**Polar metabolites in dog duodenum samples**

Material was taken from the duodenum, the first part of the small intestine, in dogs euthanized for unrelated reasons, and analysed by hydrophilic-interaction chromatography with positive-mode mass spectrometry. The study does not say whether the material was intestinal wall, luminal contents or both.

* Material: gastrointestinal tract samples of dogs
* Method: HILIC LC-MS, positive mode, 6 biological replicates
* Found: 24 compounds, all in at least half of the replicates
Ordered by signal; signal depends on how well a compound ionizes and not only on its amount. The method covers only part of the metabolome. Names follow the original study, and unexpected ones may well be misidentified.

1. Choline
2. Isoleucine
3. Tryptophan
4. Homoserine
5. Glutamic acid
6. Dimethylarginine
7. Serine
8. PE 38:4
9. Lysine
10. Histidine
11. N6,N6,N6-Trimethyllysine
12. Cytidine
13. Aspartic acid
14. Tyrosine
15. CAR 2:0
16. Carnitine
17. CAR 4:0
18. CAR 3:0
19. Adenosine
20. Histamine
21. CAR 14:2
22. CAR 14:1
23. CAR 12:1
24. CAR 16:2

The named features are dominated by choline and free amino acids such as isoleucine, tryptophan and glutamate, with short-chain acylcarnitines at lower levels. Because the exact nature of the material is not stated, the list may reflect digesta as well as host tissue.